Bos taurus BOLA2B – Uncharacterized protein

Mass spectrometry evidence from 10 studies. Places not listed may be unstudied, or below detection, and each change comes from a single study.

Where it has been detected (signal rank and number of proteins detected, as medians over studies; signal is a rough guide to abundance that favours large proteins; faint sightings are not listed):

- MDBK cells	no. 1000 of 3100 (1 study)
- MDBK cells (Bos taurus with Caprine alphaherpesvirus 1)	no. 1000 of 3100 (1 study)
- oocytes	no. 560 of 840 (1 study)
- vitreous humor	no. 700 of 1200 (1 study)
- corpus luteum	no. 860 of 1700 (1 study)
- submandibular gland	no. 1300 of 3100 (1 study)
- rumen epithelium	no. 1500 of 3000 (1 study)
- testis	no. 1900 of 4400 (1 study)
- anterior pituitary	no. 2000 of 3800 (1 study)
- sperm	no. 1600 of 2500 (1 study)
- kidney	no. 2900 of 5200 (1 study)